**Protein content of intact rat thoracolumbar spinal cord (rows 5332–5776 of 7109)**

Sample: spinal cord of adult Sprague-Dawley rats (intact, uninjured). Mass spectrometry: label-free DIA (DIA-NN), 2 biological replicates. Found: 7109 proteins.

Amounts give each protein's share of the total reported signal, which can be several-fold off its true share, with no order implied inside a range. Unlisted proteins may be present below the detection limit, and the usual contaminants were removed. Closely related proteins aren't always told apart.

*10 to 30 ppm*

| gene name | protein name |
| --- | --- |
| Abcc8 | ATP-binding cassette sub-family C member 8 |
| Abcg4 | ATP-binding cassette subfamily G member 4 |
| Adam17 | Disintegrin and metalloproteinase domain-containing protein 17 |
| Adhfe1 | Hydroxyacid-oxoacid transhydrogenase, mitochondrial |
| Ahcyl2 | Adenosylhomocysteinase-like 2 |
| Ahsp | Alpha-hemoglobin-stabilizing protein |
| Akap17a | A-kinase anchoring protein 17A |
| Ankib1 | Ankyrin repeat and IBR domain-containing protein 1 |
| Ankrd16 | Ankyrin repeat domain-containing protein 16 |
| Anks1b | Ankyrin repeat and sterile alpha motif domain-containing protein 1B |
| Ano3 | Anoctamin |
| Antkmt | Adenine nucleotide translocase lysine methyltransferase |
| Apbb1 | Amyloid beta precursor protein binding family B member 1 |
| Apip | Methylthioribulose-1-phosphate dehydratase |
| Arhgap45 | Rho GTPase activating protein 45 |
| Arhgef37 | Rho guanine nucleotide exchange factor 37 |
| Atl2 | Atlastin GTPase 2 |
| Atp9b | Probable phospholipid-transporting ATPase IIB |
| Azgp1 | Zinc-alpha-2-glycoprotein |
| Bad | Bcl2-associated agonist of cell death |
| Bbox1 | Gamma-butyrobetaine dioxygenase |
| Bmp2k | non-specific serine/threonine protein kinase |
| Bola3 | BolA-like protein 3 |
| Borcs8 | BLOC-1 related complex subunit 8 |
| Brinp1 | BMP/retinoic acid-inducible neural-specific protein 1 |
| Btnl10 | Butyrophilin like 10 |
| C8b | Complement component C8 beta chain |
| Cacnb1 | Voltage-dependent L-type calcium channel subunit beta-1 |
| Cacng3 | Voltage-dependent calcium channel gamma-3 subunit |
| Camk1 | Calcium/calmodulin-dependent protein kinase type 1 |
| Cbr4 | 3-oxoacyl-[acyl-carrier-protein] reductase |
| Ccdc28a | Coiled-coil domain containing 28A |
| Cd14 | Monocyte differentiation antigen CD14 |
| Cd48 | CD48 antigen |
| Cd99l2 | CD99 antigen-like protein 2 |
| Cdh1 | Cadherin-1 |
| Cebpzos | CEBPZ opposite strand |
| Ces1d | Carboxylesterase 1D |
| Cetn2 | Centrin 2 |
| Chchd4 | Mitochondrial intermembrane space import and assembly protein 40 |
| Chdh | Choline dehydrogenase, mitochondrial |
| Ciao2a | Cytosolic iron-sulfur assembly component 2A |
| Cmtm4 | CKLF-like MARVEL transmembrane domain containing 4 |
| Cnmd | Leukocyte cell-derived chemotaxin 1 |
| Cnot7 | poly(A)-specific ribonuclease |
| Cnst | Consortin, connexin sorting protein |
| Coa4 | Cytochrome c oxidase assembly factor 4 homolog |
| Cog6 | Conserved oligomeric Golgi complex subunit 6 |
| Col1a2 | Collagen alpha-2(I) chain |
| Col3a1 | Collagen alpha-1(III) chain |
| Col6a1 | Collagen alpha-1(VI) chain |
| Cpsf1 | Cleavage and polyadenylation specificity factor subunit 1 |
| Creb1 | Cyclic AMP-responsive element-binding protein 1 |
| Csmd1 | CUB and Sushi multiple domains 1 |
| Csrp2 | Cysteine and glycine-rich protein 2 |
| Cstf3 | Cleavage stimulation factor subunit 3 |
| Cyth1 | Cytohesin-1 |
| Dapk3 | Death-associated protein kinase 3 |
| Dcc | Netrin receptor DCC |
| Dcps | m7GpppX diphosphatase |
| Dcx | Doublecortin |
| Dcxr | L-xylulose reductase |
| Degs1 | Sphingolipid delta(4)-desaturase DES1 |
| Dennd4a | DENN domain containing 4A |
| Dgkz | Diacylglycerol kinase zeta |
| Dhcr24 | Delta(24)-sterol reductase |
| Dhcr7 | 7-dehydrocholesterol reductase |
| Dhh | Hedgehog protein |
| Dmap1 | DNA methyltransferase 1-associated protein 1 |
| Dnaaf2 | Protein kintoun |
| Dnajc21 | DnaJ homolog subfamily C member 21 |
| Dnase2 | Deoxyribonuclease-2-alpha |
| Dtx3 | E3 ubiquitin-protein ligase |
| Dtymk | Thymidylate kinase |
| Dzank1 | Double zinc ribbon and ankyrin repeat-containing protein 1 |
| Ear1l1 | Eosinophil-associated, ribonuclease A family, member 1 like 1 |
| Ecm1 | Extracellular matrix protein 1 |
| Efemp2 | EGF-containing fibulin-like extracellular matrix protein 2 |
| Efhd1 | EF-hand domain family, member D1 |
| Egln1 | hypoxia-inducible factor-proline dioxygenase |
| Eif1ad | Probable RNA-binding protein EIF1AD |
| Eif5a2 | Eukaryotic translation initiation factor 5A |
| Emc6 | ER membrane protein complex subunit 6 |
| Emc8 | ER membrane protein complex subunit 8 |
| ENSRNOG00000066904 | Immunoglobulin V-set domain-containing protein |
| Eogt | EGF domain-specific O-linked N-acetylglucosamine transferase |
| Epb42 | Protein 4.2 |
| Epha4 | receptor protein-tyrosine kinase |
| Epha5 | receptor protein-tyrosine kinase |
| Ephb2 | receptor protein-tyrosine kinase |
| Esam | Endothelial cell-selective adhesion molecule |
| Evpl | Envoplakin |
| Exosc5 | Exosome complex component RRP46 |
| Fads1 | Acyl-CoA (8-3)-desaturase |
| Fads2 | Acyl-CoA 6-desaturase |
| Fam114a1 | Family with sequence similarity 114, member A1 |
| Fam171a1 | Family with sequence similarity 171, member A1 |
| Fam234a | Protein FAM234A |
| Far1 | Fatty acyl-CoA reductase |
| Fbxo30 | F-box only protein 30 |
| Fbxo4 | F-box only protein 4 |
| Fbxo7 | F-box only protein 7 |
| Fbxw11 | F-box and WD repeat domain containing 11 |
| Fcn1 | Ficolin-1 |
| Fem1a | Protein fem-1 homolog A |
| Fhod1 | Formin homology 2 domain containing 1 |
| Frrs1l | DOMON domain-containing protein FRRS1L |
| Fto | Alpha-ketoglutarate-dependent dioxygenase FTO |
| Fut8 | Alpha-(1,6)-fucosyltransferase |
| G6pc3 | Glucose-6-phosphatase 3 |
| Garem1 | GRB2-associated and regulator of MAPK1 |
| Gas6 | Growth arrest-specific protein 6 |
| Get4 | Guided entry of tail-anchored proteins factor 4 |
| Gga2 | Golgi associated, gamma adaptin ear containing, ARF binding protein 2 |
| Ggcx | Vitamin K-dependent gamma-carboxylase |
| Gigyf1 | GRB10 interacting GYF protein 1 |
| Gnb1l | G protein subunit beta 1 like |
| Gosr1 | Golgi SNAP receptor complex member 1 |
| Gprin3 | GPRIN family member 3 |
| Gpx2 | Glutathione peroxidase 2 |
| Gpx8 | Glutathione peroxidase |
| Gria3 | Glutamate receptor 3 |
| Grsf1 | G-rich sequence factor 1 |
| Gsta4 | Glutathione S-transferase alpha-4 |
| Gucy1a1 | Guanylate cyclase soluble subunit alpha-1 |
| Hacl1 | 2-hydroxyacyl-CoA lyase 1 |
| Hck | Tyrosine-protein kinase HCK |
| Hdac1 | Histone deacetylase 1 |
| Hexim1 | Protein HEXIM1 |
| Hnrnpa0 | Heterogeneous nuclear ribonucleoprotein A0 |
| Hrh1 | Histamine H1 receptor |
| Igfbp6 | Insulin-like growth factor-binding protein 6 |
| Igkvl-ps2 | Immunoglobulin kappa variable like, pseudogene 2 |
| Ipo11 | Importin-11 |
| Jagn1 | Protein jagunal homolog 1 |
| Jpt1 | Jupiter microtubule associated homolog 1 |
| Kcnj10 | ATP-sensitive inward rectifier potassium channel 10 |
| Kif3c | Kinesin-like protein KIF3C |
| Lama2 | Laminin subunit alpha-2 |
| Lama4 | Laminin subunit alpha-4 |
| Lamb1 | Laminin subunit beta-1 |
| Lancl3 | LanC-like protein 3 |
| Lcp2 | Lymphocyte cytosolic protein 2 |
| Lig1 | DNA ligase 1 |
| Lipe | Hormone-sensitive lipase |
| Lpin1 | phosphatidate phosphatase |
| Lrfn2 | Leucine-rich repeat and fibronectin type-III domain-containing protein 2 |
| Lrrfip2 | Leucine-rich repeat flightless-interacting protein 2 |
| Maco1 | Macoilin |
| Mad2l1 | Mitotic spindle assembly checkpoint protein MAD2A |
| Maneal | Mannosidase, endo-alpha-like |
| Map3k7 | Mitogen-activated protein kinase kinase kinase 7 |
| Mapk11 | mitogen-activated protein kinase |
| Masp1 | Mannan-binding lectin serine protease 1 |
| Mcm6 | DNA replication licensing factor MCM6 |
| Mcrip1 | Mapk-regulated corepressor-interacting protein 1 |
| Mff | Mitochondrial fission factor |
| Mgst1 | Microsomal glutathione S-transferase 1 |
| Mki67 | Marker of proliferation Ki-67 |
| Mlst8 | Target of rapamycin complex subunit LST8 |
| Mrpl39 | Large ribosomal subunit protein mL39 |
| Mrpl51 | Large ribosomal subunit protein mL51 |
| Mrps18b | Small ribosomal subunit protein mS40 |
| Mthfd2l | Bifunctional methylenetetrahydrofolate dehydrogenase/cyclohydrolase 2, mitochondrial |
| Mybbp1a | Myb-binding protein 1A |
| Myl1 | Myosin light chain 1/3, skeletal muscle isoform |
| Nadk | NAD(+) kinase |
| Ncf1 | Neutrophil cytosolic factor 1 |
| Ndc1 | Nucleoporin NDC1 |
| Ndor1 | NADPH-dependent diflavin oxidoreductase 1 |
| Nelfe | Negative elongation factor E |
| Nfkb2 | Nuclear factor NF-kappa-B p100 subunit |
| Nrbp1 | Nuclear receptor-binding protein |
| Nxf1 | Nuclear RNA export factor 1 |
| Ovca2 | Esterase OVCA2 |
| Oxnad1 | Oxidoreductase NAD-binding domain-containing protein 1 |
| P2ry12 | P2Y purinoceptor 12 |
| P3h1 | Prolyl 3-hydroxylase 1 |
| P80349 | Fuctinin-3 |
| Pard3 | Partitioning defective 3 homolog |
| Pcdhgb8 | Protocadherin gamma subfamily C, 3 |
| Pex10 | Peroxisome biogenesis factor 10 |
| Pex13 | Peroxisomal membrane protein PEX13 |
| Pfkfb4 | 6-phosphofructo-2-kinase/fructose-2,6-bisphosphatase 4 |
| Phospho2 | Pyridoxal phosphate phosphatase PHOSPHO2 |
| Piezo1 | Piezo-type mechanosensitive ion channel component 1 |
| Pigg | GPI ethanolamine phosphate transferase 2 |
| Pja1 | RING-type E3 ubiquitin transferase |
| Pla2g15 | Lysosomal phospholipase A and acyltransferase |
| Plch2 | Phosphoinositide phospholipase C |
| Plekha5 | Pleckstrin homology domain containing A5 |
| Plekhb2 | Pleckstrin homology domain containing B2 |
| Plpp1 | Phospholipid phosphatase 1 |
| Pmvk | Phosphomevalonate kinase |
| Pnoc | Prepronociceptin |
| Polr2g | DNA-directed RNA polymerase II subunit RPB7 |
| Pom121 | Nuclear envelope pore membrane protein POM 121 |
| Pon1 | Serum paraoxonase/arylesterase 1 |
| Ppcdc | Phosphopantothenoylcysteine decarboxylase |
| Ppie | Peptidyl-prolyl cis-trans isomerase E |
| Ppm1g | Protein phosphatase 1G |
| Ppm1j | Protein phosphatase 1J |
| Ppp1cc | Serine/threonine-protein phosphatase PP1-gamma catalytic subunit |
| Ppp1r3e | Protein phosphatase 1 regulatory subunit 3E |
| Ppp2r5b | Serine/threonine-protein phosphatase 2A 56 kDa regulatory subunit beta isoform |
| Ppp4r1 | Serine/threonine-protein phosphatase 4 regulatory subunit 1 |
| Ppp4r2 | Protein phosphatase 4, regulatory subunit 2 |
| Prmt2 | Protein arginine N-methyltransferase 2 |
| Prmt3 | Protein arginine N-methyltransferase 3 |
| Prmt8 | type I protein arginine methyltransferase |
| Prorp | Mitochondrial ribonuclease P catalytic subunit |
| Prpf39 | Pre-mRNA processing factor 39 |
| Prpf40a | Pre-mRNA-processing factor 40 homolog A |
| Prrt1 | Proline-rich transmembrane protein 1 |
| Psme3ip1 | Proteasome activator subunit 3 interacting protein 1 |
| Ptdss1 | Phosphatidylserine synthase 1 |
| Ptgr1 | Prostaglandin reductase 1 |
| Ptn | Pleiotrophin |
| Ptprj | Receptor-type tyrosine-protein phosphatase eta |
| Ptprt | protein-tyrosine-phosphatase |
| Qrich1 | Glutamine-rich 1 |
| Rab12 | Ras-related protein Rab-12 |
| Rab25 | Ras-related protein Rab-25 |
| Rabepk | Rab9 effector protein with kelch motifs |
| Rassf8 | Ras association domain family member 8 |
| Rbp4 | Retinol-binding protein 4 |
| Rnf40 | E3 ubiquitin-protein ligase BRE1B |
| Rp2 | Protein XRP2 |
| Rpl10a | Large ribosomal subunit protein uL1 |
| S1pr5 | Sphingosine 1-phosphate receptor 5 |
| Scoc | Short coiled-coil protein |
| Sec24c | SEC24 homolog C, COPII coat complex component |
| Seh1l | Nucleoporin SEH1 |
| Sel1l | Protein sel-1 homolog 1 |
| Sephs1 | Selenide, water dikinase 1 |
| Serac1 | Protein SERAC1 |
| Sgce | Epsilon-sarcoglycan |
| Sgk3 | Serine/threonine-protein kinase Sgk3 |
| Shc1 | SHC-transforming protein 1 |
| Shroom1 | Shroom family member 1 |
| Sirt3 | Sirtuin 3 |
| Slc22a4 | Solute carrier family 22 member 4 |
| Slc24a4 | Solute carrier family 24 member 4 |
| Slc25a36 | Solute carrier family 25 member 36 |
| Slc35f6 | Solute carrier family 35 member F6 |
| Slc39a10 | Solute carrier family 39 member 10 |
| Slc6a6 | Sodium- and chloride-dependent taurine transporter |
| Smad4 | Mothers against decapentaplegic homolog 4 |
| Smarca2 | SWI/SNF related, matrix associated, actin dependent regulator of chromatin, subfamily a, member 2 |
| Smarca5 | SWI/SNF related, matrix associated, actin dependent regulator of chromatin, subfamily a, member 5 |
| Smchd1 | Structural maintenance of chromosomes flexible hinge domain containing 1 |
| Smpd1 | Sphingomyelin phosphodiesterase |
| Snw1 | SNW domain-containing protein 1 |
| Snx25 | Sorting nexin 25 |
| Sorcs3 | VPS10 domain-containing receptor SorCS3 |
| Spag1 | Sperm-associated antigen 1 |
| Spcs3 | Signal peptidase complex subunit 3 |
| Srsf5 | Serine/arginine-rich splicing factor 5 |
| Ssbp1 | Single-stranded DNA-binding protein, mitochondrial |
| Ssna1 | SS nuclear autoantigen 1 |
| Stat6 | Signal transducer and activator of transcription |
| Ston2 | Stonin-2 |
| Sult5a1 | Sulfotransferase |
| Supt6h | Transcription elongation factor spt6 |
| Syap1 | Synapse-associated protein 1 |
| Synpo | Synaptopodin |
| Tbc1d25 | TBC1 domain family member 25 |
| Tdrd3 | Tudor domain-containing protein 3 |
| Tfcp2 | Transcription factor CP2 |
| Thada | tRNA (32-2'-O)-methyltransferase regulator THADA |
| Them7 | Thioesterase superfamily member 7 |
| Tm9sf1 | Transmembrane 9 superfamily member 1 |
| Tmco1 | Calcium load-activated calcium channel |
| Tmem11 | Transmembrane protein 11, mitochondrial |
| Tmem263 | Transmembrane protein 263 |
| Tmem35a | Novel acetylcholine receptor chaperone |
| Tmem38a | Trimeric intracellular cation channel type A |
| Tmem62 | Transmembrane protein 62 |
| Tmem70 | Transmembrane protein 70 |
| Tradd | Tumor necrosis factor receptor type 1-associated DEATH domain protein |
| Traf3 | TNF receptor-associated factor |
| Trim21 | E3 ubiquitin-protein ligase TRIM21 |
| Trir | Telomerase RNA component interacting Rnase like 1 |
| Ttc3 | E3 ubiquitin-protein ligase TTC3 |
| Tub | Tubby protein homolog |
| Ubap2l | Ubiquitin associated protein 2-like |
| Ube2a | E2 ubiquitin-conjugating enzyme |
| Ubl5 | Ubiquitin-like protein 5 |
| Ulk1 | non-specific serine/threonine protein kinase |
| Ulk3 | Serine/threonine-protein kinase ULK3 |
| Usp53 | ubiquitinyl hydrolase 1 |
| Vangl2 | Vang-like protein 2 |
| Vav1 | Proto-oncogene vav |
| Vkorc1l1 | vitamin-K-epoxide reductase (warfarin-sensitive) |
| Vnn3 | Vanin 3 |
| Vps16 | Vacuolar protein sorting-associated protein 16 homolog |
| Vps26c | Vacuolar protein sorting-associated protein 26C |
| Was | WASP actin nucleation promoting factor |
| Wdr12 | Ribosome biogenesis protein WDR12 |
| Wdr35 | WD repeat-containing protein 35 |
| Wls | Protein wntless homolog |
| Yap1 | Transcriptional coactivator YAP1 |
| Yif1b | Protein YIF1B |
| Yipf3 | Protein YIPF3 |
| Zc3h15 | Zinc finger CCCH domain-containing protein 15 |
| Zfyve28 | Zinc finger FYVE-type containing 28 |
| Zhx3 | Zinc fingers and homeoboxes protein 3 |
| Zmiz2 | Zinc finger, MIZ-type containing 2 |

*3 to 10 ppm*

| gene | protein name |
| --- | --- |
| Aasdhppt | L-aminoadipate-semialdehyde dehydrogenase-phosphopantetheinyl transferase |
| Adcy2 | Adenylate cyclase type 2 |
| Adcy6 | Adenylate cyclase type 6 |
| Adgrg1 | Adhesion G-protein coupled receptor G1 |
| Adra1a | Alpha-1A adrenergic receptor |
| Alox12 | Polyunsaturated fatty acid lipoxygenase ALOX12 |
| Alpl | Alkaline phosphatase, tissue-nonspecific isozyme |
| Ankrd28 | Ankyrin repeat domain 28 |
| Arhgap24 | Rho GTPase-activating protein 24 |
| Arl8a | ADP-ribosylation factor like GTPase 8A |
| Arsl | Steryl-sulfatase |
| Atat1 | Alpha-tubulin N-acetyltransferase 1 |
| Atg4c | Cysteine protease |
| Atp11c | Phospholipid-transporting ATPase |
| B4gat1 | Beta-1,4-glucuronyltransferase 1 |
| Ca5b | Carbonic anhydrase 5B, mitochondrial |
| Cacng2 | Voltage-dependent calcium channel gamma-2 subunit |
| Ccdc136 | Coiled-coil domain containing 136 |
| Ccdc85c | Coiled-coil domain containing 85C |
| Ccdc97 | Coiled-coil domain containing 97 |
| Ccs | Copper chaperone for superoxide dismutase |
| Cdk5r2 | Cyclin-dependent kinase 5 activator |
| Chtopl1 | Chromatin target of PRMT1-like 1 |
| Clip3 | CAP-GLY domain containing linker protein 3 |
| Colgalt2 | Collagen beta(1-O)galactosyltransferase 2 |
| Cryzl2 | Crystallin zeta like 2 |
| Ctbs | Di-N-acetylchitobiase |
| Cytl1 | Cytl1 protein |
| Dcp1a | 5'-(N(7)-methylguanosine 5'-triphospho)-[mRNA] hydrolase |
| Ddx39a | ATP-dependent RNA helicase DDX39A |
| Dhrs4 | Dehydrogenase/reductase SDR family member 4 |
| Dipk1a | Divergent protein kinase domain 1A |
| Dis3 | Exosome complex exonuclease RRP44 |
| Dynlt1 | Dynein light chain Tctex-type 1 |
| Ehhadh | Peroxisomal bifunctional enzyme |
| Elp5 | Elongator complex protein 5 |
| Eml6 | EMAP like 6 |
| Evi5 | Ecotropic viral integration site 5 |
| Fbxo21 | F-box protein 21 |
| Fen1 | Flap endonuclease 1 |
| Gabrb2 | Gamma-aminobutyric acid receptor subunit beta-2 |
| Gbp6 | Guanylate binding protein family member 6 |
| Gchfr | GTP cyclohydrolase 1 feedback regulatory protein |
| Gfer | FAD-linked sulfhydryl oxidase ALR |
| Gfra1 | GDNF family receptor alpha-1 |
| Gldn | Gliomedin |
| Gprin2 | G protein regulated inducer of neurite outgrowth 2 |
| H1-1 | Histone H1.1 |
| Haghl | Hydroxyacylglutathione hydrolase-like |
| Hat1 | Histone acetyltransferase type B catalytic subunit |
| Hgsnat | Heparan-alpha-glucosaminide N-acetyltransferase |
| Hk3 | Hexokinase-3 |
| Htra1 | Serine protease HTRA1 |
| Icam5 | Intercellular adhesion molecule 5 |
| Ift81 | Intraflagellar transport protein 81 homolog |
| Isca1 | Iron-sulfur cluster assembly 1 homolog, mitochondrial |
| Lyrm1 | LYR motif-containing protein 1 |
| Magee1 | Melanoma-associated antigen E1 |
| Mapkapk2 | non-specific serine/threonine protein kinase |
| Mcm5 | DNA replication licensing factor MCM5 |
| Med18 | Mediator of RNA polymerase II transcription subunit 18 |
| Mfsd6 | Major facilitator superfamily domain-containing protein 6 |
| Mlc1 | Modulator of VRAC current 1 |
| Mpzl2 | Myelin protein zero-like 2 |
| Mrpl24 | Large ribosomal subunit protein uL24m |
| Mrpl58 | Large ribosomal subunit protein mL62 |
| Mt2 | Metallothionein-2 |
| Mtrr | Methionine synthase reductase |
| Mycbp | Myc binding protein |
| Myl11 | Myosin regulatory light chain 11 |
| Naa30 | N-alpha-acetyltransferase 30 |
| Nav1 | Neuron navigator 1 |
| Nbeal1 | Neurobeachin-like 1 |
| Nfia | Nuclear factor 1 |
| Nicn1 | Nicolin 1, tubulin polyglutamylase complex subunit |
| Nkain4 | Sodium/potassium-transporting ATPase subunit beta-1-interacting protein |
| Nradd | Death domain-containing membrane protein NRADD |
| Nucb2 | Nucleobindin-2 |
| Nup43 | LOC683983 protein |
| Palmd | Palmdelphin |
| Patl1 | Protein PAT1 homolog 1 |
| Pcnx3 | Pecanex-like protein |
| Pex16 | Peroxisomal membrane protein PEX16 |
| Pglyrp2 | Peptidoglycan recognition protein 2 |
| Pla2g4e | Phospholipase A2 |
| Plekha7 | Pleckstrin homology domain containing A7 |
| Plin4 | Perilipin 4 |
| Plpp6 | Polyisoprenoid diphosphate/phosphate phosphohydrolase PLPP6 |
| Pm20d1 | N-fatty-acyl-amino acid synthase/hydrolase PM20D1 |
| Pomgnt1 | Protein O-linked-mannose beta-1,2-N-acetylglucosaminyltransferase 1 |
| Ppp1r3d | Protein phosphatase 1, regulatory subunit 3D |
| Ppp2r2d | Serine/threonine-protein phosphatase 2A 55 kDa regulatory subunit B |
| Prr3 | Proline-rich protein 3 |
| Ptdss2 | Phosphatidylserine synthase 2 |
| Pum2 | Pumilio RNA-binding family member 2 |
| Rab38 | Ras-related protein Rab |
| Rbpms | RNA-binding protein with multiple splicing |
| Retreg1 | Reticulophagy regulator 1 |
| Retreg1 | Cytoplasmic 60S subunit biogenesis factor ZNF622 |
| Rgcc | Regulator of cell cycle RGCC |
| Rmdn2 | Regulator of microtubule dynamics protein 2 |
| Rnase3 | Eosinophil cationic protein |
| Rrm2b | ribonucleoside-diphosphate reductase |
| Rwdd4 | RWD domain-containing protein 4 |
| Sat2 | Spermidine/spermine N1-acetyltransferase family member 2 |
| Scarb1 | Scavenger receptor class B member 1 |
| Scn7a | Sodium channel protein type 7 subunit alpha |
| Sdf4 | 45 kDa calcium-binding protein |
| Serinc3 | Serine incorporator 3 |
| Sgcd | Sarcoglycan, delta |
| Sgsh | N-sulfoglucosamine sulfohydrolase |
| Siae | Sialate O-acetylesterase |
| Slain1 | SLAIN motif family, member 1 |
| Slc13a3 | Na(+)/dicarboxylate cotransporter 3 |
| Slc15a2 | Solute carrier family 15 member 2 |
| Slc6a8 | Sodium- and chloride-dependent creatine transporter 1 |
| Slfn5 | Schlafen family member 5 |
| Slpi | Secretory leukocyte peptidase inhibitor |
| Srp14 | Signal recognition particle 14 kDa protein |
| Stmn4 | Stathmin-4 |
| Synj2bp | Synaptojanin-2-binding protein |
| Tapbp | TAP binding protein |
| Tcf25 | Transcription factor 25 |
| Thoc3 | THO complex subunit 3 |
| Tiam1 | TIAM Rac1 associated GEF 1 |
| Tm2d2 | TM2 domain-containing protein 2 |
| Tmem14c | Transmembrane protein 14C |
| Tmem161b | Transmembrane protein 161B |
| Tmem214 | Transmembrane protein 214 |
| Tmem68 | Transmembrane protein 68 |
| Tp53bp1 | TP53-binding protein 1 |
| Tpp1 | Tripeptidyl-peptidase 1 |
| Trim56 | E3 ubiquitin-protein ligase TRIM56 |
| Ube2g2 | Ubiquitin-conjugating enzyme E2 G2 |
| Unc119 | Protein unc-119 homolog A |
| Unc13c | Protein unc-13 homolog C |
| Ylpm1 | YLP motif-containing protein 1 |